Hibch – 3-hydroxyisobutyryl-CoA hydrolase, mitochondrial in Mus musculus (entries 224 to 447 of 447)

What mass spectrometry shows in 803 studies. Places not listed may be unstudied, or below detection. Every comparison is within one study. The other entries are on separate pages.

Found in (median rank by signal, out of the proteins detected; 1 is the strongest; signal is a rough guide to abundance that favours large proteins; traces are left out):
- natural killer cells	#1800 of 4600 (2 studies, 1800 to 1900)
- RAW264.7 cells	#2000 of 5100 (4 studies, 1600 to 2700)
- Ba/F3 cells	#2000 of 5300 (2 studies, 1800 to 2200)
- preosteoclasts	#2000 of 5600 (1 study)
- Neuro-2a cells	#2300 of 6900 (3 studies, 1300 to 2500)
- TtT/GF cells	#1200 of 2000 (1 study)
- blood basophils	#1700 of 3700 (1 study)
- embryonic cerebral cortex	#2200 of 6200 (2 studies, 1800 to 2500)
- blood myeloid cells	#2200 of 6000 (1 study)
- full-grown oocytes	#1800 of 4200 (1 study)
- cultured microglia	#2300 of 7000 (1 study)
- forepaw	#1700 of 3500 (1 study)
- bone marrow-derived macrophages	#2200 of 6200 (8 studies, middle half 1700 to 2400)
- pancreatic epithelial cells	#2100 of 5400 (1 study)
- forearm bone	#2300 of 6400 (1 study)
- CD8+ T cells	#2300 of 6600 (13 studies, middle half 1900 to 2400)
- kidney abscess (Mus musculus with Staphylococcus aureus)	#1300 of 2100 (1 study)
- muscle stem cells	#2200 of 5900 (2 studies, 1900 to 2600)
- motor cortex	#1300 of 2100 (1 study)
- fibroblasts	#2300 of 6400 (2 studies, 2000 to 2600)
- tenocytes	#2300 of 6200 (1 study)
- lung adenocarcinoma cells	#2200 of 5500 (1 study)
- BMA3.1A7 cells	#2200 of 5500 (1 study)
- abscess interface (Mus musculus with Staphylococcus aureus)	#1400 of 2200 (1 study)
- bone marrow inflammatory monocytes	#2400 of 6700 (1 study)
- embryonic fibroblasts	#2300 of 5900 (22 studies, middle half 1900 to 2800)
- somites	#2600 of 7500 (1 study)
- gastruloids	#2100 of 5000 (1 study)
- pre-B cells	#1600 of 3000 (2 studies, 1600 to 1700)
- naive CD8+ T cells	#2100 of 4700 (2 studies, 1500 to 2600)
- C2C12 cells	#2300 of 6100 (2 studies, 2000 to 2700)
- AML12 cells	#2000 of 4100 (3 studies, 1800 to 3300)
- J774A.1 cells	#2400 of 5900 (1 study)
- anterior presomitic mesoderm	#2700 of 7500 (1 study)
- granulosa cells	#1800 of 3200 (1 study)
- cortical neurons	#2300 of 5500 (7 studies, 1600 to 2800)
- small intestine epithelium	#2100 of 4200 (2 studies, 1700 to 2400)
- calvarial osteoblasts	#2200 of 4800 (1 study)
- morula	#2100 of 4300 (2 studies, 980 to 3200)
- small cell lung cancer cells	#2400 of 5700 (1 study)
- bEnd.3 cells	#2400 of 5300 (2 studies, 1700 to 3100)
- activated CD4+ T cells	#2200 of 4600 (2 studies, 2200 to 2300)
- bone marrow pro/pre-B cells	#2100 of 4200 (1 study)
- alveolar macrophages	#2100 of 4000 (1 study)
- embryo head	#2800 of 7400 (1 study)
- pancreatic cancer organoids	#2400 of 5100 (1 study)
- posterior presomitic mesoderm	#2900 of 7400 (1 study)
- liver endothelial cells	#2200 of 4100 (1 study)
- muscle satellite cells	#1700 of 2700 (1 study)
- cytotoxic T cells	#2700 of 6600 (5 studies, 2300 to 3000)
- inhibitory forebrain neurons	#2100 of 3800 (1 study)
- neocortex	#2400 of 5100 (1 study)
- 3T3-L1 adipocytes	#1900 of 3000 (1 study)
- cortical GFP-negative cells	#2200 of 3900 (2 studies, 2000 to 2300)
- synovial fluid cells	#1900 of 3100 (1 study)
- pericytes	#2500 of 5000 (1 study)
- C2C12 myotubes	#2200 of 3800 (3 studies, 610 to 2200)
- cortical neurons (Mus musculus with West Nile virus)	#2400 of 4800 (1 study)
- retinal progenitor cells	#2400 of 4700 (1 study)
- skin	#1800 of 2600 (3 studies, 1200 to 2600)
- lung tumor	#2500 of 5000 (2 studies, 2400 to 2600)
- embryonic stem cells	#2500 of 5000 (21 studies, middle half 2200 to 2900)
- osteoclasts	#2200 of 3500 (1 study)
- Pfa1 cells	#2400 of 4100 (1 study)
- T-cell blasts	#2400 of 4100 (1 study)
- mammary xenograft tumor (Homo sapiens with Mus musculus)	#3400 of 8100 (1 study)
- pluripotent stem cells	#3200 of 7000 (1 study)
- cardiac outflow tract	#3000 of 6200 (1 study)
- fetal liver HSPCs	#2400 of 3800 (1 study)
- CLU177 cells	#2500 of 4100 (1 study)
- head	#3000 of 5800 (1 study)
- cancer-associated fibroblasts	#3000 of 5500 (1 study)
- hippocampal graft (Homo sapiens with Mus musculus)	#3600 of 7600 (1 study)
- MutuDC cells	#3300 of 6400 (1 study)
- embryo	#3100 of 5400 (2 studies, 3000 to 3200)
- forebrain excitatory neurons	#2900 of 4700 (1 study)
- pancreatic cancer cells	#3700 of 7100 (1 study)
- MEF cells	#3600 of 5100 (1 study)
- late 2-cell embryo	#3600 of 5200 (2 studies)
- γδT17 cells	#3900 of 6100 (1 study)
- CGR8 cells	#4000 of 6000 (1 study)

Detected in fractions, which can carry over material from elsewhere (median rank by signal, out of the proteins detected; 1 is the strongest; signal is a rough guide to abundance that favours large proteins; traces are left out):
- brown adipose tissue, mitochondria	#83 of 1100 (7 studies, 65 to 140)
- heart left ventricle, soluble fraction	#170 of 3800 (1 study)
- brown adipocytes, mitochondria	#210 of 3200 (1 study)
- liver, cytoplasm	#360 of 6600 (1 study)
- liver, extracellular vesicles	#160 of 1400 (1 study)
- skeletal muscle, mitochondria	#130 of 800 (2 studies, 130 to 140)
- heart, mitochondria	#150 of 990 (14 studies, middle half 130 to 230)
- hepatic stellate cells, membranes	#310 of 3900 (1 study)
- kidney tubular epithelial cells, mitochondria	#190 of 1400 (1 study)
- liver, mitochondria	#200 of 1500 (8 studies, middle half 170 to 290)
- skeletal muscle, cytosol	#200 of 1500 (1 study)
- kidney, mitochondria	#180 of 1100 (2 studies, 170 to 190)
- gastrocnemius muscle, soluble fraction	#360 of 4300 (1 study)
- primary hepatocytes, insoluble fraction	#280 of 2200 (1 study)
- liver, nuclear extract	#500 of 6500 (1 study)
- gonadal white adipocytes, culture medium	#530 of 6900 (1 study)
- heart, decellularized extracellular matrix	#350 of 2600 (1 study)
- kidney, nuclear extract	#580 of 7200 (1 study)
- heart, membranes	#420 of 3800 (2 studies, 290 to 560)
- striatum, synaptic mitochondria	#230 of 1000 (1 study)
- brain, mitochondria	#350 of 2400 (3 studies, 300 to 460)
- brain, synaptoneurosomes	#500 of 4300 (1 study)
- bone marrow, membranes	#760 of 8500 (1 study)
- brain microvessels, microvascular fragments	#860 of 9100 (1 study)
- liver, membranes	#540 of 3500 (1 study)
- GT1-7 cells, mitochondria	#580 of 3400 (1 study)
- hippocampus, synaptosomes	#720 of 4800 (3 studies, 510 to 1400)
- retina photoreceptor segments, photoreceptor segments	#610 of 3000 (1 study)
- cerebral cortex, synaptoneurosomes	#850 of 5500 (2 studies, 610 to 1100)
- skeletal muscle, soluble fraction	#670 of 3100 (1 study)
- kidney, extracted fraction	#610 of 2300 (1 study)
- cerebral cortex, synaptosomes	#1100 of 6400 (2 studies, 740 to 1400)
- inferior colliculus, synaptosome-enriched P2 fraction	#970 of 4700 (1 study)
- brain, membranes	#860 of 3600 (4 studies, 190 to 960)
- synaptosomes	#800 of 3000 (1 study)
- brain, synaptic vesicles	#820 of 3100 (1 study)
- lung, nuclear extract	#1300 of 7400 (1 study)
- small intestinal epithelial cells, membranes	#1200 of 6400 (1 study)
- striatum, synaptosomes	#1400 of 7800 (1 study)
- bone marrow, cytoplasm	#1400 of 7300 (1 study)
- embryonic fibroblasts, membranes	#1000 of 3700 (1 study)
- hippocampus, cytosol	#1500 of 7800 (1 study)
- retina, membranes	#1100 of 4200 (1 study)
- liver, post-nuclear supernatant	#1100 of 3800 (1 study)
- brain and spinal cord, myelin	#1200 of 4400 (1 study)
- mesothelial cells, membranes	#1800 of 6000 (1 study)
- cerebral cortex, cytosol	#2100 of 8200 (1 study)

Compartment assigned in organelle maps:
- mitochondrion	cortical neurons, kidney, liver, tibialis anterior muscle, E14TG2a cells, RAW264.7 cells

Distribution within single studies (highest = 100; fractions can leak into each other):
- brown adipose tissue mitochondria 100, heart mitochondria 56, liver mitochondria 53, kidney mitochondria 35
- left ventricle 100, right ventricle 94, left atrium 40, right atrium 36
- skeletal muscle 100, heart 57, kidney 45, liver 45, down to telencephalon 27
- liver 100, kidney 71, brain 35
- kidney 100, lung 44, spleen 14, thymus 13
- blastocyst 100, 4-cell embryo 55, morula 55, 8-cell embryo 53, down to MII oocytes 36
- liver 100, kidney 84, brain 37
- heart 100, gonadal adipose tissue 44, skeletal muscle 35, subcutaneous white adipose tissue 34, down to small intestine 6
- fractions of 4T1 cells: motile vesicles 100, blebbisomes 36, 2800 g pellet 22, large extracellular vesicles 7, down to small extracellular vesicles 1

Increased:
- secreted proteins in concentrated culture supernatant of mouse 9091 pancreatic cancer cells | trametinib plus nintedanib (7 days) vs untreated | 1.6x (n=3)
- aorta segments of adult male Ldlr-/- mice | angiotensin II infusion vs saline | 1.8x (n=48)
- blastocysts from C57BL/6J female x PWK/PhJ male mice, cultured in vitro from 8-cell embryos vs full-grown oocytes of C57BL/6J female mice | blastocyst vs full-grown oocyte | 7.4x (n=2)
- brain of C57BL/6J mice | 4 weeks vs 1 week of age | 2.2x (n=9)
- cultured mouse cells with mutant ZNG1 vs cultured mouse cells with wild-type ZNG1 | ZNG1 mutant vs wild type, both with Beng50 | 1.7x (n=4)
- mouse embryonic fibroblasts and early iPSC colonies during reprogramming with Yamanaka factors | CYLD-deficient vs wild-type, day 3 of reprogramming | 1.6x (n=3)
- mouse embryonic fibroblasts and early iPSC colonies during reprogramming with Yamanaka factors | CYLD-deficient vs wild-type, day 4 of reprogramming | 1.6x (n=3)
- mouse E14 embryonic stem cells | mTOR inhibitor (48 h) vs untreated | 1.6x (n=3)
- gastrocnemius muscle of adult male mice | COX10 knockout vs wild type | 1.9x (n=3)
- ultrapure mitochondria isolated from hearts of 17-week-old mice | Ssbp1 knockout vs control | 1.4x (n=5)
- neutrophils differentiated from mouse Hoxb8 cells for 4 days vs mouse Hoxb8 cell-derived progenitors, before differentiation | day 4 neutrophils vs day 0 progenitors, control cells | 1.6x (n=3)
- mini-gut organoids grown from mouse Lgr5+ intestinal stem cells in Matrigel | differentiated enterocyte-like state (Wnt inhibition with IWP-2) vs crypt-like state (Wnt stimulation with CHIR99021) | 1.7x (n=3)
- mini-gut organoids grown in Matrigel from mouse Lgr5+ intestinal stem cells | differentiated (Wnt inhibition, IWP-2) vs crypt-like (Wnt stimulation, CHIR99021) | 1.7x (n=3)
- kidney of C57BL/6J mice | 4 weeks vs 1 week of age | 2.9x (n=10)
- Slc33a1 knockout KPK mouse lung cancer cells | Slc33a1 knockout with empty vector vs Slc33a1 cDNA add-back | 1.3x (n=3)
- liver of male C57BL/6 mice | NPLC0393 vs no NPLC0393, both with CCl4 | 1.4x (n=3)
- liver tissue of adult male C57BL/6N mice on a high-fat diet | IMT vs vehicle, both on a high-fat diet | 1.6x (n=3)
- liver of C57BL/6J mice | 4 weeks vs 1 week of age | 1.8x (n=10)
- oocyte-like cells (mini-oocytes) induced in culture from mouse embryonic stem cells vs fully grown oocytes collected from ovaries of mice | 4F mini-oocytes (day 21) vs in vivo fully grown oocytes | 3.4x (n=3)
- oocyte-like cells (mini-oocytes) induced in culture from mouse embryonic stem cells vs fully grown oocytes collected from ovaries of mice | 8F mini-oocytes (day 21) vs in vivo fully grown oocytes | 2.8x (n=3)
- YFP-high sorted Purkinje neurons of mice | Mfn2 knockout vs control, at 8 weeks | 1.9x (n=3)
- subcutaneous white adipose tissue of male C57BL/6J mice | cold (5 °C) vs thermoneutral (30 °C), 3 weeks | 2.5x (n=5)
- triceps muscle of mice | exercise training vs sedentary | 1.5x (n=5)
- white adipose tissue of mice | 5% protein vs 20% protein diet, both high-carbohydrate, wild type | 1.8x (n=4)

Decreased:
- 3T3-L1 adipocytes differentiated in culture | Lactobacillus reuteri lysate vs untreated, day 8 of differentiation | 2.5x (n=4)
- primary B cells from mouse lymph nodes, activated in culture | LPS + IL-4 stimulation vs naive | 1.8x (n=3)
- primary B cells from mouse lymph nodes | activated vs naive | 1.8x (n=3)
- B cells purified from lymph nodes of adult C57BL/6 mice | anti-CD40 + IL-4 (40 h) vs naive | 1.8x (n=3)
- B cells purified from lymph nodes of adult C57BL/6 mice | anti-IgM (40 h) vs naive | 1.6x (n=3)
- B cells purified from lymph nodes of adult C57BL/6 mice | anti-IgM + anti-CD40 (40 h) vs naive | 1.8x (n=3)
- B cells purified from lymph nodes of adult C57BL/6 mice | anti-IgM + anti-CD40 + IL-4 (40 h) vs naive | 1.7x (n=3)
- B cells purified from lymph nodes of adult C57BL/6 mice | anti-IgM + IL-4 (40 h) vs naive | 1.7x (n=3)
- membrane fraction of bone marrow cells from INR leukemic mice co-cultured with bone marrow endothelial cells | Compound 27 Elovl1 inhibitor (7 days) vs vehicle | 2.2x (n=3)
- sorted CD45-intermediate B220-intermediate IgM-negative pro- and pre-B cell precursors from bone marrow of mice | leukemia with heterozygous mutant IL7R vs control pro/pre-B cells | 1.7x (n=3)
- CD8+ T cells from wild-type mice | CD3/CD28 stimulation for 48 h vs not stimulated, Foxk1 knockout | 1.7x (n=4)
- isolated colonic epithelial cells of mice | epithelial Dhps deletion vs floxed control, both infected with Citrobacter rodentium | 1.6x (n=3)
- EpCAM+ colonic epithelial cells sorted from distal colon of C57BL/6 mice | wild-type C. rodentium-attached cells (6 dpi) vs uninfected | 1.9x (n=3)
- EpCAM+ colonic epithelial cells sorted from distal colon of C57BL/6 mice | CRM12 C. rodentium-attached cells (6 dpi) vs uninfected | 1.7x (n=3)
- epididymal visceral white adipose tissue of mice | 8 weeks high-fat diet vs 8 weeks regular chow | 3.3x (n=5)
- epididymal visceral white adipose tissue of mice | 4 weeks high-fat diet then 4 weeks chow vs 8 weeks regular chow | 3.5x (n=5)
- mouse embryonic stem cell-derived gastruloids | 48 h vs 0 h | 1.5x (n=3)
- mouse embryonic stem cell-derived gastruloids | 72 h vs 0 h | 1.5x (n=3)
- mouse embryonic stem cell-derived gastruloids | 96 h vs 0 h | 1.8x (n=3)
- mouse embryonic stem cell-derived gastruloids | 120 h vs 0 h | 1.8x (n=3)
- medium conditioned for 24 h by gonadal white adipose tissue adipocytes from high-fat-diet-fed mice | medium from Atg7 knockout adipocytes vs medium from wild type adipocytes, both on high-fat diet | 2x (n=4)
- immortalized bone-marrow-derived macrophages from mice | Pam3CSK4 priming then transfected Kdo2-lipid A vs untreated | 2.3x (n=3)
- immortalized bone-marrow-derived macrophages from mice | Pam3CSK4 priming then transfected lipid IVa vs untreated | 5.3x (n=3)
- inguinal white adipose tissue of adult male C57BL/6J mice | high-fat diet-induced obesity vs chow-fed control | 1.9x (n=5)
- intestinal epithelial cells isolated from the colon of mice | wild-type Citrobacter rodentium infection vs uninfected | 1.5x (n=2)
- kidney of adult mice | unilateral ureteral obstruction vs sham operation | 7.2x (n=5)
- liver of C57BL/6N-background mice | Apc/Smad4 intestinal cancer cachexia vs wild-type littermates, females | 1.3x (n=2)
- liver of C57BL/6N-background mice | Apc/Smad4 intestinal cancer cachexia vs wild-type littermates, males | 1.4x (n=2)
- liver of BALB/c nude mice | SEKI melanoma xenograft cachexia vs tumour-free controls, females | 1.3x (n=2)
- liver of BALB/c nude mice | SEKI melanoma xenograft cachexia vs tumour-free controls, males | 1.3x (n=2)
- liver of 1-year-old mice | Fbxl4 knockout vs wild type | 1.7x (n=3)
- liver of male C57BL/6 mice | CCl4 vs olive oil control | 1.5x (n=3)
- liver of LAP-tTA/tetO-MYC mice | MYC-driven hepatocellular carcinoma (MYC on) vs normal liver (MYC off) | 1.6x (n=9)
- liver of adult C57BL/6 mice | NRF1 knockout vs control | 2.1x (n=12)
- livers of adult female mice after 24 h fasting | hepatocyte Tsc1 knockout with RagA GTP vs wild type | 1.5x (n=4)
- naive CD4+ T cells purified from spleens of mice | 24 h activation with anti-CD3/CD28 vs resting, young mice | 1.8x (n=3)
- mouse NIH-3T3 fibroblasts | valinomycin vs vehicle | quantified only in DMSO control (n=3)
- oocytes isolated from mouse ovaries | postnatal day 5 vs day 2 | 2.3x (n=6)
- right ventricle of mice | Pkp2 conditional knockout vs control | 1.5x (n=5)
- flow-sorted splenic CD4+ T cells from Plasmodium chabaudi-infected mice at day 6 of infection | activated (CD11a-positive) vs control (CD11a-negative) CD4+ T cells, in wild-type mice | 1.5x (n=3)

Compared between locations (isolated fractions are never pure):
- extracellular vesicles from mouse 4T1 breast cancer cells | MoVes vs small EVs | 98x higher (n=3)
- extracellular vesicles from mouse 4T1 breast cancer cells | MoVes vs large EVs | 13x higher (n=3)
- Mus musculus brain | pericentric heterochromatin vs whole nuclei, brain | quantified only in brain nuclei (n=3)
- Mus musculus | brain capillary fraction vs whole brain lysate | 1.8x higher (n=4)
- Mus musculus | GFP-positive interneurons vs GFP-negative cells, both sham | 1.8x lower (n=6)
- Mus musculus mitochondria | heart vs brown adipose tissue | 1.6x lower (n=5)
- Mus musculus | heart vs skeletal muscle | 1.7x lower (n=4)
- Mus musculus | kidney vs brain | 2x higher (n=2)
- Mus musculus | kidney vs brain | 2.3x higher (n=2)
- Mus musculus nuclear extract | kidney vs liver, ZT10 | 1.5x lower (n=3)
- Mus musculus | abscess vs cortex, 10 days post infection | 5.3x lower (n=2)
- heart tissue of mice | left atrium vs left ventricle | 2.4x lower (n=3)
- Mus musculus | liver vs brain | 2.8x higher (n=2)
- Mus musculus liver | pericentric heterochromatin vs whole nuclei, liver | quantified only in liver nuclei (n=3)
- Mus musculus | liver vs brain | 2.7x higher (n=2)
- Mus musculus | lung vs kidney | 2.5x lower (n=3)
- Mus musculus nuclear extract | lung vs liver, ZT7 | 1.9x lower (n=3)
- Mus musculus nuclear extract | lung vs liver, ZT10 | 6.3x lower (n=3)
- Mus musculus | mesangial cells vs endothelial cells | 1.7x higher (n=5)
- Mus musculus | podocytes vs endothelial cells | 1.8x higher (n=5)
- Mus musculus | outer nuclear layer vs photoreceptor segments, in control mice | 4.7x lower (n=6)
- heart tissue of mice | right atrium vs right ventricle | 2.6x lower (n=3)